**Proteome of primary human fetal foreskin fibroblasts 24 hours after cytomegalovirus infection [1-403 of 6864]**

Primary human fetal foreskin fibroblasts were infected with human cytomegalovirus strain Merlin at high multiplicity, so that nearly every cell was infected. Whole-cell lysates were collected 24 hours later and measured with tandem mass tag proteomics. At this stage the immediate-early and early viral genes are expressed, but late genes, which need viral DNA replication, are still largely silent.

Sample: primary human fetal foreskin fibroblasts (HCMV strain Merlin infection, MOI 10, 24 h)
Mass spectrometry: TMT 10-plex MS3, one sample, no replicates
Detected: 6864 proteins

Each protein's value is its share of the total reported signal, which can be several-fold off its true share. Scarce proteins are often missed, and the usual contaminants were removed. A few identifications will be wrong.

rank	gene name	description	matched species	amount (%)
1	AHNAK	Neuroblast differentiation-associated protein AHNAK	Homo sapiens	1.5
2	PLEC	Plectin	Homo sapiens	0.79
3	FLNA	Filamin-A	Homo sapiens	0.43
4	VIM	Vimentin	Homo sapiens	0.42
5	COL6A3	Collagen alpha-3(VI) chain	Homo sapiens	0.41
6	LMNA	Prelamin-A/C	Homo sapiens	0.38
7	PRKDC	DNA-dependent protein kinase catalytic subunit	Homo sapiens	0.33
8	FN1	Fibronectin	Homo sapiens	0.31
9	ACTN1	Alpha-actinin-1	Homo sapiens	0.27
10	MYOF	Myoferlin	Homo sapiens	0.26
11	MYH9	Myosin-9	Homo sapiens	0.25
12	HSPA5	Endoplasmic reticulum chaperone BiP	Homo sapiens	0.25
13	ANXA6	Annexin A6	Homo sapiens	0.23
14	SNRNP200	U5 small nuclear ribonucleoprotein 200 kDa helicase	Homo sapiens	0.23
15	HSPA8	Heat shock cognate 71 kDa protein	Homo sapiens	0.22
16	P4HB	Protein disulfide-isomerase	Homo sapiens	0.22
17	SPTAN1	Spectrin alpha chain, non-erythrocytic 1	Homo sapiens	0.21
18	MYH10	Myosin-10	Homo sapiens	0.21
19	EIF3A	Eukaryotic translation initiation factor 3 subunit A	Homo sapiens	0.21
20	HSP90B1	Endoplasmin	Homo sapiens	0.2
21	RRBP1	Ribosome-binding protein 1	Homo sapiens	0.2
22	TLN1	Talin-1	Homo sapiens	0.2
23	LGALS1	Galectin-1	Homo sapiens	0.2
24	CALR	Calreticulin	Homo sapiens	0.2
25	SERPINH1	Serpin H1	Homo sapiens	0.2
26	SPTBN1	Spectrin beta chain, non-erythrocytic 1	Homo sapiens	0.19
27	GAPDH	Glyceraldehyde-3-phosphate dehydrogenase	Homo sapiens	0.19
28	NCL	Nucleolin	Homo sapiens	0.19
29	HDLBP	Vigilin	Homo sapiens	0.18
30	PRPF8	Pre-mRNA-processing-splicing factor 8	Homo sapiens	0.18
31	MACF1	Microtubule-actin cross-linking factor 1, isoforms 1/2/3/4/5	Homo sapiens	0.18
32	HSPD1	60 kDa heat shock protein, mitochondrial	Homo sapiens	0.18
33	DYNC1H1	Cytoplasmic dynein 1 heavy chain 1	Homo sapiens	0.17
34	ANXA5	Annexin A5	Homo sapiens	0.17
35	CLTC	Clathrin heavy chain 1	Homo sapiens	0.17
36	CKAP4	Cytoskeleton-associated protein 4	Homo sapiens	0.16
37	RANBP2	E3 SUMO-protein ligase RanBP2	Homo sapiens	0.16
38	VCP	Transitional endoplasmic reticulum ATPase	Homo sapiens	0.16
39	GOLGB1	Golgin subfamily B member 1	Homo sapiens	0.15
40	NES	Nestin	Homo sapiens	0.15
41	DST	Dystonin	Homo sapiens	0.15
42	HNRNPM	Heterogeneous nuclear ribonucleoprotein M	Homo sapiens	0.15
43	VCL	Vinculin	Homo sapiens	0.15
44	LRPPRC	Leucine-rich PPR motif-containing protein, mitochondrial	Homo sapiens	0.14
45	RPL3	Large ribosomal subunit protein uL3	Homo sapiens	0.14
46	LRP1	Prolow-density lipoprotein receptor-related protein 1	Homo sapiens	0.14
47	ANXA1	Annexin A1	Homo sapiens	0.14
48	KTN1	Kinectin	Homo sapiens	0.14
49	H4C1	Histone H4	Homo sapiens	0.14
50	FLNB	Filamin-B	Homo sapiens	0.13
51	HSP90AA1	Heat shock protein HSP 90-alpha	Homo sapiens	0.13
52	HNRNPU	Heterogeneous nuclear ribonucleoprotein U	Homo sapiens	0.13
53	MKI67	Proliferation marker protein Ki-67	Homo sapiens	0.13
54	ACTN4	Alpha-actinin-4	Homo sapiens	0.13
55	ANPEP	Aminopeptidase N	Homo sapiens	0.13
56	PDIA4	Protein disulfide-isomerase A4	Homo sapiens	0.13
57	PDIA3	Protein disulfide-isomerase A3	Homo sapiens	0.13
58	CAVIN1	Caveolae-associated protein 1	Homo sapiens	0.13
59	RPS3	Small ribosomal subunit protein uS3	Homo sapiens	0.13
60	XRCC5	X-ray repair cross-complementing protein 5	Homo sapiens	0.12
61	DDB1	DNA damage-binding protein 1	Homo sapiens	0.12
62	TPR	Nucleoprotein TPR	Homo sapiens	0.12
63	MYLK	Myosin light chain kinase, smooth muscle	Homo sapiens	0.12
64	IQGAP1	Ras GTPase-activating-like protein IQGAP1	Homo sapiens	0.12
65	TOP1	DNA topoisomerase 1	Homo sapiens	0.12
66	RPS3A	Small ribosomal subunit protein eS1	Homo sapiens	0.12
67	HSPA9	Stress-70 protein, mitochondrial	Homo sapiens	0.12
68	UL123	Immediate early protein IE1	Human cytomegalovirus	0.12
69	SOD2	Superoxide dismutase [Mn], mitochondrial	Homo sapiens	0.12
70	POTEE	POTE ankyrin domain family member E	Homo sapiens	0.12
71	PPIB	Peptidyl-prolyl cis-trans isomerase B	Homo sapiens	0.12
72	UTRN	Utrophin	Homo sapiens	0.11
73	PRRC2C	Protein PRRC2C	Homo sapiens	0.11
74	COL6A1	Collagen alpha-1(VI) chain	Homo sapiens	0.11
75	GANAB	Neutral alpha-glucosidase AB	Homo sapiens	0.11
76	CANX	Calnexin	Homo sapiens	0.11
77	XRCC6	X-ray repair cross-complementing protein 6	Homo sapiens	0.11
78	RPL7A	Large ribosomal subunit protein eL8	Homo sapiens	0.11
79	EEF1G	Elongation factor 1-gamma	Homo sapiens	0.11
80	PARP1	Poly [ADP-ribose] polymerase 1	Homo sapiens	0.11
81	DHX9	ATP-dependent RNA helicase A	Homo sapiens	0.11
82	ILF3	Interleukin enhancer-binding factor 3	Homo sapiens	0.11
83	ATP5F1A	ATP synthase F(1) complex subunit alpha, mitochondrial	Homo sapiens	0.11
84	H3C1	Histone H3.1	Homo sapiens	0.1
85	DDX21	Nucleolar RNA helicase 2	Homo sapiens	0.1
86	PRPH	Peripherin	Homo sapiens	0.1
87	EEA1	Early endosome antigen 1	Homo sapiens	0.1
88	MAP4	Microtubule-associated protein 4	Homo sapiens	0.1
89	ITGB1	Integrin beta-1	Homo sapiens	0.1
90	HNRNPC	Heterogeneous nuclear ribonucleoproteins C1/C2	Homo sapiens	0.1
91	COL6A2	Collagen alpha-2(VI) chain	Homo sapiens	0.1
92	FKBP10	Peptidyl-prolyl cis-trans isomerase FKBP10	Homo sapiens	0.1
93	EEF1A2	Elongation factor 1-alpha 2	Homo sapiens	0.099
94	H2AX	Histone H2AX	Homo sapiens	0.099
95	TRIM28	Transcription intermediary factor 1-beta	Homo sapiens	0.098
96	NONO	Non-POU domain-containing octamer-binding protein	Homo sapiens	0.098
97	THBS1	Thrombospondin-1	Homo sapiens	0.097
98	NPM1	Nucleophosmin	Homo sapiens	0.097
99	UGGT1	UDP-glucose:glycoprotein glucosyltransferase 1	Homo sapiens	0.097
100	DDX17	Probable ATP-dependent RNA helicase DDX17	Homo sapiens	0.097
101	RPL4	Large ribosomal subunit protein uL4	Homo sapiens	0.096
102	ASPH	Aspartyl/asparaginyl beta-hydroxylase	Homo sapiens	0.095
103	H2BC18	Histone H2B type 2-F	Homo sapiens	0.095
104	TKT	Transketolase	Homo sapiens	0.094
105	RPN1	Dolichyl-diphosphooligosaccharide--protein glycosyltransferase subunit 1	Homo sapiens	0.093
106	RPL13A	Large ribosomal subunit protein uL13	Homo sapiens	0.093
107	SF3B1	Splicing factor 3B subunit 1	Homo sapiens	0.092
108	GOLGA4	Golgin subfamily A member 4	Homo sapiens	0.092
109	CALD1	Caldesmon	Homo sapiens	0.092
110	ADAR	Double-stranded RNA-specific adenosine deaminase	Homo sapiens	0.091
111	TNC	Tenascin	Homo sapiens	0.09
112	DDX1	ATP-dependent RNA helicase DDX1	Homo sapiens	0.089
113	HNRNPA3	Heterogeneous nuclear ribonucleoprotein A3	Homo sapiens	0.089
114	CD44	CD44 antigen	Homo sapiens	0.088
115	ENO1	Alpha-enolase	Homo sapiens	0.088
116	CAND1	Cullin-associated NEDD8-dissociated protein 1	Homo sapiens	0.087
117	SYNE1	Nesprin-1	Homo sapiens	0.087
118	SND1	Staphylococcal nuclease domain-containing protein 1	Homo sapiens	0.086
119	HNRNPR	Heterogeneous nuclear ribonucleoprotein R	Homo sapiens	0.086
120	ASCC3	Activating signal cointegrator 1 complex subunit 3	Homo sapiens	0.086
121	RACK1	Small ribosomal subunit protein RACK1	Homo sapiens	0.086
122	HYOU1	Hypoxia up-regulated protein 1	Homo sapiens	0.086
123	NUP153	Nuclear pore complex protein Nup153	Homo sapiens	0.085
124	HSPG2	Basement membrane-specific heparan sulfate proteoglycan core protein	Homo sapiens	0.085
125	EIF4G1	Eukaryotic translation initiation factor 4 gamma 1	Homo sapiens	0.084
126	KHSRP	Far upstream element-binding protein 2	Homo sapiens	0.084
127	MAP1A	Microtubule-associated protein 1A	Homo sapiens	0.084
128	TALDO1	Transaldolase	Homo sapiens	0.084
129	COPA	Coatomer subunit alpha	Homo sapiens	0.084
130	PSAP	Prosaposin	Homo sapiens	0.083
131	POLR2A	DNA-directed RNA polymerase II subunit RPB1	Homo sapiens	0.081
132	COL12A1	Collagen alpha-1(XII) chain	Homo sapiens	0.081
133	LAMB1	Laminin subunit beta-1	Homo sapiens	0.081
134	HADHA	Trifunctional enzyme subunit alpha, mitochondrial	Homo sapiens	0.081
135	IGF2R	Cation-independent mannose-6-phosphate receptor	Homo sapiens	0.08
136	AP2B1	AP-2 complex subunit beta	Homo sapiens	0.08
137	HSPA1B	Heat shock 70 kDa protein 1B	Homo sapiens	0.08
138	LMO7	LIM domain only protein 7	Homo sapiens	0.08
139	EEF1A1P5	Putative elongation factor 1-alpha-like 3	Homo sapiens	0.08
140	RPL17	Large ribosomal subunit protein uL22	Homo sapiens	0.08
141	DDX3X	ATP-dependent RNA helicase DDX3X	Homo sapiens	0.08
142	EPRS1	Bifunctional glutamate/proline--tRNA ligase	Homo sapiens	0.08
143	SMCHD1	Structural maintenance of chromosomes flexible hinge domain-containing protein 1	Homo sapiens	0.079
144	HNRNPUL2	Heterogeneous nuclear ribonucleoprotein U-like protein 2	Homo sapiens	0.079
145	PTGS1	Prostaglandin G/H synthase 1	Homo sapiens	0.079
146	SEC31A	Protein transport protein Sec31A	Homo sapiens	0.078
147	EZR	Ezrin	Homo sapiens	0.078
148	LMNB2	Lamin-B2	Homo sapiens	0.078
149	NUMA1	Nuclear mitotic apparatus protein 1	Homo sapiens	0.078
150	TUFM	Elongation factor Tu, mitochondrial	Homo sapiens	0.078
151	MYO1C	Unconventional myosin-Ic	Homo sapiens	0.078
152	CCT5	T-complex protein 1 subunit epsilon	Homo sapiens	0.078
153	TLN2	Talin-2	Homo sapiens	0.078
154	EEF2	Elongation factor 2	Homo sapiens	0.077
155	SMC1A	Structural maintenance of chromosomes protein 1A	Homo sapiens	0.077
156	HNRNPA2B1	Heterogeneous nuclear ribonucleoproteins A2/B1	Homo sapiens	0.077
157	UL36	Viral inhibitor of caspase-8-induced apoptosis	Human cytomegalovirus	0.077
158	CSDE1	Cold shock domain-containing protein E1	Homo sapiens	0.076
159	TOP2B	DNA topoisomerase 2-beta	Homo sapiens	0.076
160	NNT	NAD(P) transhydrogenase, mitochondrial	Homo sapiens	0.076
161	HNRNPA1	Heterogeneous nuclear ribonucleoprotein A1	Homo sapiens	0.076
162	TRIP11	Thyroid receptor-interacting protein 11	Homo sapiens	0.075
163	RECQL	ATP-dependent DNA helicase Q1	Homo sapiens	0.075
164	RPS2	Small ribosomal subunit protein uS5	Homo sapiens	0.075
165	RPS13	Small ribosomal subunit protein uS15	Homo sapiens	0.075
166	SF3B2	Splicing factor 3B subunit 2	Homo sapiens	0.075
167	DHX30	ATP-dependent RNA helicase DHX30	Homo sapiens	0.075
168	DDX5	Probable ATP-dependent RNA helicase DDX5	Homo sapiens	0.074
169	P4HA1	Prolyl 4-hydroxylase subunit alpha-1	Homo sapiens	0.074
170	UBA1	Ubiquitin-like modifier-activating enzyme 1	Homo sapiens	0.074
171	LMNB1	Lamin-B1	Homo sapiens	0.074
172	RPL10A	Large ribosomal subunit protein uL1	Homo sapiens	0.074
173	HNRNPK	Heterogeneous nuclear ribonucleoprotein K	Homo sapiens	0.074
174	SRRT	Serrate RNA effector molecule homolog	Homo sapiens	0.073
175	CKAP5	Cytoskeleton-associated protein 5	Homo sapiens	0.073
176	SUPT6H	Transcription elongation factor SPT6	Homo sapiens	0.073
177	UL54	DNA polymerase catalytic subunit	Human cytomegalovirus	0.073
178	MYBBP1A	Myb-binding protein 1A	Homo sapiens	0.072
179	SFPQ	Splicing factor, proline- and glutamine-rich	Homo sapiens	0.072
180	PDCD11	Protein RRP5 homolog	Homo sapiens	0.072
181	GSN	Gelsolin	Homo sapiens	0.072
182	RTCB	RNA-splicing ligase RtcB homolog	Homo sapiens	0.072
183	RPL8	Large ribosomal subunit protein uL2	Homo sapiens	0.072
184	SMARCA1	SWI/SNF-related matrix-associated actin-dependent regulator of chromatin subfamily A member 1	Homo sapiens	0.071
185	AP2A1	AP-2 complex subunit alpha-1	Homo sapiens	0.071
186	IMMT	MICOS complex subunit MIC60	Homo sapiens	0.071
187	RPS10	Small ribosomal subunit protein eS10	Homo sapiens	0.071
188	API5	Apoptosis inhibitor 5	Homo sapiens	0.071
189	DHX15	ATP-dependent RNA helicase DHX15	Homo sapiens	0.07
190	PLOD2	Procollagen-lysine,2-oxoglutarate 5-dioxygenase 2	Homo sapiens	0.07
191	BAZ1B	Tyrosine-protein kinase BAZ1B	Homo sapiens	0.07
192	VDAC1	Non-selective voltage-gated ion channel VDAC1	Homo sapiens	0.07
193	NSF	Vesicle-fusing ATPase	Homo sapiens	0.07
194	FBN1	Fibrillin-1	Homo sapiens	0.07
195	UL135	Protein UL135	Human cytomegalovirus	0.07
196	MAP1B	Microtubule-associated protein 1B	Homo sapiens	0.069
197	SSB	Lupus La protein	Homo sapiens	0.069
198	PRKCSH	Glucosidase 2 subunit beta	Homo sapiens	0.069
199	MATR3	Matrin-3	Homo sapiens	0.069
200	EIF4A3	Eukaryotic initiation factor 4A-III	Homo sapiens	0.069
201	EPB41L2	Band 4.1-like protein 2	Homo sapiens	0.069
202	HUWE1	E3 ubiquitin-protein ligase HUWE1	Homo sapiens	0.068
203	ACLY	ATP-citrate synthase	Homo sapiens	0.068
204	GCN1	Stalled ribosome sensor GCN1	Homo sapiens	0.068
205	DEK	Protein DEK	Homo sapiens	0.068
206	PITRM1	Presequence protease, mitochondrial	Homo sapiens	0.068
207	PDS5B	Sister chromatid cohesion protein PDS5 homolog B	Homo sapiens	0.067
208	DARS1	Aspartate--tRNA ligase, cytoplasmic	Homo sapiens	0.067
209	FAP	Prolyl endopeptidase FAP	Homo sapiens	0.067
210	HADHB	Trifunctional enzyme subunit beta, mitochondrial	Homo sapiens	0.067
211	CORO1C	Coronin-1C	Homo sapiens	0.067
212	RPS9	Small ribosomal subunit protein uS4	Homo sapiens	0.067
213	YLPM1	YLP motif-containing protein 1	Homo sapiens	0.067
214	NEXN	Nexilin	Homo sapiens	0.067
215	TFRC	Transferrin receptor protein 1	Homo sapiens	0.067
216	ACIN1	Apoptotic chromatin condensation inducer in the nucleus	Homo sapiens	0.066
217	EIF4G2	Eukaryotic translation initiation factor 4 gamma 2	Homo sapiens	0.066
218	HK1	Hexokinase-1	Homo sapiens	0.066
219	CCT8	T-complex protein 1 subunit theta	Homo sapiens	0.066
220	NOP56	Nucleolar protein 56	Homo sapiens	0.066
221	MDH2	Malate dehydrogenase, mitochondrial	Homo sapiens	0.066
222	DDX39B	Spliceosome RNA helicase DDX39B	Homo sapiens	0.065
223	CALU	Calumenin	Homo sapiens	0.065
224	ACADVL	Very long-chain specific acyl-CoA dehydrogenase, mitochondrial	Homo sapiens	0.065
225	PALM2AKAP2	PALM2-AKAP2 fusion protein	Homo sapiens	0.065
226	AK3	GTP:AMP phosphotransferase AK3, mitochondrial	Homo sapiens	0.065
227	ITGAV	Integrin alpha-V	Homo sapiens	0.064
228	PABPC4	Polyadenylate-binding protein 4	Homo sapiens	0.064
229	EIF3CL	Eukaryotic translation initiation factor 3 subunit C-like protein	Homo sapiens	0.064
230	RPL18A	Large ribosomal subunit protein eL20	Homo sapiens	0.064
231	FBN2	Fibrillin-2	Homo sapiens	0.064
232	UBR5	E3 ubiquitin-protein ligase UBR5	Homo sapiens	0.064
233	USP7	Ubiquitin carboxyl-terminal hydrolase 7	Homo sapiens	0.064
234	OGDH	2-oxoglutarate dehydrogenase complex component E1	Homo sapiens	0.064
235	EIF4A2	Eukaryotic initiation factor 4A-II	Homo sapiens	0.063
236	SMARCA4	SWI/SNF-related matrix-associated actin-dependent regulator of chromatin subfamily A member 4	Homo sapiens	0.063
237	HSPA4	Heat shock 70 kDa protein 4	Homo sapiens	0.063
238	CAVIN3	Caveolae-associated protein 3	Homo sapiens	0.063
239	RPL35A	Large ribosomal subunit protein eL33	Homo sapiens	0.063
240	RPS16	Small ribosomal subunit protein uS9	Homo sapiens	0.063
241	TPI1	Triosephosphate isomerase	Homo sapiens	0.063
242	MTREX	Exosome RNA helicase MTR4	Homo sapiens	0.063
243	NSUN2	RNA cytosine C(5)-methyltransferase NSUN2	Homo sapiens	0.063
244	PKM	Pyruvate kinase PKM	Homo sapiens	0.063
245	SRSF1	Serine/arginine-rich splicing factor 1	Homo sapiens	0.063
246	EIF3B	Eukaryotic translation initiation factor 3 subunit B	Homo sapiens	0.062
247	SON	Protein SON	Homo sapiens	0.062
248	ZC3HAV1	Zinc finger CCCH-type antiviral protein 1	Homo sapiens	0.062
249	MVP	Major vault protein	Homo sapiens	0.062
250	MRC2	C-type mannose receptor 2	Homo sapiens	0.062
251	HEATR1	HEAT repeat-containing protein 1	Homo sapiens	0.062
252	PLOD1	Procollagen-lysine,2-oxoglutarate 5-dioxygenase 1	Homo sapiens	0.062
253	GALNT2	Polypeptide N-acetylgalactosaminyltransferase 2	Homo sapiens	0.061
254	UTP20	Small subunit processome component 20 homolog	Homo sapiens	0.061
255	SLC25A24	Mitochondrial adenyl nucleotide antiporter SLC25A24	Homo sapiens	0.061
256	BPNT2	Golgi-resident adenosine 3',5'-bisphosphate 3'-phosphatase	Homo sapiens	0.061
257	RAD50	DNA repair protein RAD50	Homo sapiens	0.061
258	EIF5B	Eukaryotic translation initiation factor 5B	Homo sapiens	0.061
259	GLUD1	Glutamate dehydrogenase 1, mitochondrial	Homo sapiens	0.061
260	SEPTIN9	Septin-9	Homo sapiens	0.06
261	CUL4B	Cullin-4B	Homo sapiens	0.06
262	RPS17	Small ribosomal subunit protein eS17	Homo sapiens	0.06
263	RAB7A	Ras-related protein Rab-7a	Homo sapiens	0.06
264	COPB2	Coatomer subunit beta'	Homo sapiens	0.059
265	EHD2	EH domain-containing protein 2	Homo sapiens	0.059
266	RCN1	Reticulocalbin-1	Homo sapiens	0.059
267	H1-5	Histone H1.5	Homo sapiens	0.059
268	ATP5F1B	ATP synthase F(1) complex subunit beta, mitochondrial	Homo sapiens	0.059
269	ALDH1L2	Mitochondrial 10-formyltetrahydrofolate dehydrogenase	Homo sapiens	0.058
270	RPS12	Small ribosomal subunit protein eS12	Homo sapiens	0.058
271	CCAR2	Cell cycle and apoptosis regulator protein 2	Homo sapiens	0.058
272	OPA1	Dynamin-like GTPase OPA1, mitochondrial	Homo sapiens	0.058
273	STIP1	Stress-induced-phosphoprotein 1	Homo sapiens	0.058
274	NOMO2	BOS complex subunit NOMO2	Homo sapiens	0.058
275	IFI16	Gamma-interferon-inducible protein 16	Homo sapiens	0.058
276	SF3A1	Splicing factor 3A subunit 1	Homo sapiens	0.057
277	GTF2I	General transcription factor II-I	Homo sapiens	0.057
278	FH	Fumarate hydratase, mitochondrial	Homo sapiens	0.057
279	PDLIM7	PDZ and LIM domain protein 7	Homo sapiens	0.057
280	TUBA1A	Tubulin alpha-1A chain	Homo sapiens	0.057
281	SF3B3	Splicing factor 3B subunit 3	Homo sapiens	0.057
282	TMEM43	Transmembrane protein 43	Homo sapiens	0.057
283	HNRNPD	Heterogeneous nuclear ribonucleoprotein D0	Homo sapiens	0.057
284	GOT2	Aspartate aminotransferase, mitochondrial	Homo sapiens	0.057
285	MME	Neprilysin	Homo sapiens	0.057
286	DBN1	Drebrin	Homo sapiens	0.056
287	RPL5	Large ribosomal subunit protein uL18	Homo sapiens	0.056
288	SHMT2	Serine hydroxymethyltransferase, mitochondrial	Homo sapiens	0.056
289	HSD17B4	Peroxisomal multifunctional enzyme type 2	Homo sapiens	0.056
290	RAI14	Ankycorbin	Homo sapiens	0.056
291	NUP98	Nuclear pore complex protein Nup98-Nup96	Homo sapiens	0.056
292	LAMC1	Laminin subunit gamma-1	Homo sapiens	0.056
293	THRAP3	Thyroid hormone receptor-associated protein 3	Homo sapiens	0.055
294	HNRNPL	Heterogeneous nuclear ribonucleoprotein L	Homo sapiens	0.055
295	SUPT16H	FACT complex subunit SPT16	Homo sapiens	0.055
296	SUPT5H	Transcription elongation factor SPT5	Homo sapiens	0.055
297	EIF2S3	Eukaryotic translation initiation factor 2 subunit 3	Homo sapiens	0.055
298	HSPE1	10 kDa heat shock protein, mitochondrial	Homo sapiens	0.055
299	TJP1	Tight junction protein 1	Homo sapiens	0.055
300	RPLP0	Large ribosomal subunit protein uL10	Homo sapiens	0.055
301	SEC23IP	SEC23-interacting protein	Homo sapiens	0.055
302	MACROH2A1	Core histone macro-H2A.1	Homo sapiens	0.055
303	SERBP1	SERPINE1 mRNA-binding protein 1	Homo sapiens	0.055
304	LIMA1	LIM domain and actin-binding protein 1	Homo sapiens	0.054
305	TAGLN	Transgelin	Homo sapiens	0.054
306	SCP2	Sterol carrier protein 2	Homo sapiens	0.054
307	IGF2BP3	Insulin-like growth factor 2 mRNA-binding protein 3	Homo sapiens	0.054
308	RPS19	Small ribosomal subunit protein eS19	Homo sapiens	0.054
309	GMPS	GMP synthase [glutamine-hydrolyzing]	Homo sapiens	0.054
310	NOLC1	Nucleolar and coiled-body phosphoprotein 1	Homo sapiens	0.054
311	MTHFD1L	Monofunctional C1-tetrahydrofolate synthase, mitochondrial	Homo sapiens	0.054
312	GTPBP4	GTP-binding protein 4	Homo sapiens	0.054
313	SLC25A3	Solute carrier family 25 member 3	Homo sapiens	0.054
314	RPL9	Large ribosomal subunit protein uL6	Homo sapiens	0.054
315	NOP2	28S rRNA (cytosine(4447)-C(5))-methyltransferase	Homo sapiens	0.054
316	TUBB3	Tubulin beta-3 chain	Homo sapiens	0.054
317	HMGB1	High mobility group protein B1	Homo sapiens	0.053
318	TMX3	Protein disulfide-isomerase TMX3	Homo sapiens	0.053
319	TCOF1	Treacle protein	Homo sapiens	0.053
320	AHCTF1	Protein ELYS	Homo sapiens	0.053
321	RPL7	Large ribosomal subunit protein uL30	Homo sapiens	0.053
322	IARS2	Isoleucine--tRNA ligase, mitochondrial	Homo sapiens	0.053
323	RPL6	Large ribosomal subunit protein eL6	Homo sapiens	0.053
324	CNP	2',3'-cyclic-nucleotide 3'-phosphodiesterase	Homo sapiens	0.053
325	MIA3	Transport and Golgi organization protein 1 homolog	Homo sapiens	0.053
326	IARS1	Isoleucine--tRNA ligase, cytoplasmic	Homo sapiens	0.053
327	TPP2	Tripeptidyl-peptidase 2	Homo sapiens	0.053
328	RPL15	Large ribosomal subunit protein eL15	Homo sapiens	0.052
329	HSPH1	Heat shock protein 105 kDa	Homo sapiens	0.052
330	PSMD2	26S proteasome non-ATPase regulatory subunit 2	Homo sapiens	0.052
331	HNRNPUL1	Heterogeneous nuclear ribonucleoprotein U-like protein 1	Homo sapiens	0.052
332	DNAJC13	DnaJ homolog subfamily C member 13	Homo sapiens	0.052
333	SQOR	Sulfide:quinone oxidoreductase, mitochondrial	Homo sapiens	0.052
334	US22	Tegument protein US22	Human cytomegalovirus	0.052
335	MXRA5	Matrix-remodeling-associated protein 5	Homo sapiens	0.052
336	SEC24D	Protein transport protein Sec24D	Homo sapiens	0.052
337	DDX24	ATP-dependent RNA helicase DDX24	Homo sapiens	0.052
338	CHD3	Chromodomain-helicase-DNA-binding protein 3	Homo sapiens	0.052
339	NUP93	Nuclear pore complex protein Nup93	Homo sapiens	0.052
340	EFTUD2	116 kDa U5 small nuclear ribonucleoprotein component	Homo sapiens	0.052
341	SMARCA5	SWI/SNF-related matrix-associated actin-dependent regulator of chromatin subfamily A member 5	Homo sapiens	0.051
342	ACSL3	Fatty acid CoA ligase Acsl3	Homo sapiens	0.051
343	GOLGA3	Golgin subfamily A member 3	Homo sapiens	0.051
344	RPL21	Large ribosomal subunit protein eL21	Homo sapiens	0.051
345	RPL28	Large ribosomal subunit protein eL28	Homo sapiens	0.051
346	XRN2	5'-3' exoribonuclease 2	Homo sapiens	0.051
347	PRPF3	U4/U6 small nuclear ribonucleoprotein Prp3	Homo sapiens	0.051
348	HNRNPDL	Heterogeneous nuclear ribonucleoprotein D-like	Homo sapiens	0.051
349	CD109	CD109 antigen	Homo sapiens	0.051
350	PSMD3	26S proteasome non-ATPase regulatory subunit 3	Homo sapiens	0.051
351	PRPF6	Pre-mRNA-processing factor 6	Homo sapiens	0.051
352	LRPAP1	Alpha-2-macroglobulin receptor-associated protein	Homo sapiens	0.051
353	TMEM214	Transmembrane protein 214	Homo sapiens	0.051
354	FBL	rRNA 2'-O-methyltransferase fibrillarin	Homo sapiens	0.05
355	MYO5A	Unconventional myosin-Va	Homo sapiens	0.05
356	ITPR3	Inositol 1,4,5-trisphosphate-gated calcium channel ITPR3	Homo sapiens	0.05
357	DIS3	Exosome complex exonuclease RRP44	Homo sapiens	0.05
358	SEC23A	Protein transport protein Sec23A	Homo sapiens	0.05
359	RPN2	Dolichyl-diphosphooligosaccharide--protein glycosyltransferase subunit 2	Homo sapiens	0.05
360	CCT3	T-complex protein 1 subunit gamma	Homo sapiens	0.05
361	RSL1D1	Ribosomal L1 domain-containing protein 1	Homo sapiens	0.05
362	UL112/UL113	Early phosphoprotein p84	Human cytomegalovirus	0.05
363	TPM3	Tropomyosin alpha-3 chain	Homo sapiens	0.05
364	LARS1	Leucine--tRNA ligase, cytoplasmic	Homo sapiens	0.05
365	BCAP31	B-cell receptor-associated protein 31	Homo sapiens	0.05
366	RARS1	Arginine--tRNA ligase, cytoplasmic	Homo sapiens	0.05
367	NT5E	5'-nucleotidase	Homo sapiens	0.05
368	AKAP12	A-kinase anchor protein 12	Homo sapiens	0.05
369	MSN	Moesin	Homo sapiens	0.05
370	FNDC3A	Fibronectin type-III domain-containing protein 3A	Homo sapiens	0.05
371	ATAD3B	ATPase family AAA domain-containing protein 3B	Homo sapiens	0.05
372	RPL12	Large ribosomal subunit protein uL11	Homo sapiens	0.05
373	RPL23A	Large ribosomal subunit protein uL23	Homo sapiens	0.049
374	RPL32	Large ribosomal subunit protein eL32	Homo sapiens	0.049
375	FAT1	Protocadherin Fat 1	Homo sapiens	0.049
376	ERP44	Endoplasmic reticulum resident protein 44	Homo sapiens	0.049
377	SLC25A4	ADP/ATP translocase 1	Homo sapiens	0.049
378	AHNAK2	Protein AHNAK2	Homo sapiens	0.049
379	CHD4	Chromodomain-helicase-DNA-binding protein 4	Homo sapiens	0.049
380	XPO1	Exportin-1	Homo sapiens	0.049
381	PUF60	Poly(U)-binding-splicing factor PUF60	Homo sapiens	0.049
382	PA2G4	Proliferation-associated protein 2G4	Homo sapiens	0.048
383	IGF2BP1	Insulin-like growth factor 2 mRNA-binding protein 1	Homo sapiens	0.048
384	IRS1	Protein IRS1	Human cytomegalovirus	0.048
385	ATXN2L	Ataxin-2-like protein	Homo sapiens	0.048
386	PDS5A	Sister chromatid cohesion protein PDS5 homolog A	Homo sapiens	0.048
387	PSMD1	26S proteasome non-ATPase regulatory subunit 1	Homo sapiens	0.048
388	CTSA	Lysosomal protective protein	Homo sapiens	0.048
389	UGDH	UDP-glucose 6-dehydrogenase	Homo sapiens	0.048
390	RPL23	Large ribosomal subunit protein uL14	Homo sapiens	0.048
391	RPL10	Large ribosomal subunit protein uL16	Homo sapiens	0.047
392	MAT2A	S-adenosylmethionine synthase isoform type-2	Homo sapiens	0.047
393	SART1	U4/U6.U5 tri-snRNP-associated protein 1	Homo sapiens	0.047
394	EIF4B	Eukaryotic translation initiation factor 4B	Homo sapiens	0.047
395	IDH2	Isocitrate dehydrogenase [NADP], mitochondrial	Homo sapiens	0.047
396	EIF2S2	Eukaryotic translation initiation factor 2 subunit 2	Homo sapiens	0.047
397	HNRNPH1	Heterogeneous nuclear ribonucleoprotein H	Homo sapiens	0.047
398	VAPA	Vesicle-associated membrane protein-associated protein A	Homo sapiens	0.047
399	P4HA2	Prolyl 4-hydroxylase subunit alpha-2	Homo sapiens	0.047
400	ALDH18A1	Delta-1-pyrroline-5-carboxylate synthase	Homo sapiens	0.047
401	HP1BP3	Heterochromatin protein 1-binding protein 3	Homo sapiens	0.047
402	NAT10	RNA cytidine acetyltransferase	Homo sapiens	0.047
403	UACA	Uveal autoantigen with coiled-coil domains and ankyrin repeats	Homo sapiens	0.047

The most abundant proteins are still fibroblast cytoskeletal and matrix proteins such as AHNAK, plectin, vimentin, collagen VI and fibronectin. The ER chaperones BiP, protein disulfide-isomerase, endoplasmin and calreticulin rank near the top. No viral protein is among the leading entries at this early time point.